## Eukaryotic translation initiation factor 3 subunit K (CTHT_0019100), Chaetomium thermophilum

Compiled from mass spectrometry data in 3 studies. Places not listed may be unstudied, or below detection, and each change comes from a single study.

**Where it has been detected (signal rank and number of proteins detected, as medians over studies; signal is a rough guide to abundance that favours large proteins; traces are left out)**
- cultured cells | no. 550 of 5000 (1 study)
- mycelium | no. 900 of 3700 (1 study)

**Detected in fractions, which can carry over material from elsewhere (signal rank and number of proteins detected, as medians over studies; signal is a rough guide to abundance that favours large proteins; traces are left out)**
- cultured cells, high-molecular-weight SEC fractions | no. 170 of 3000 (1 study)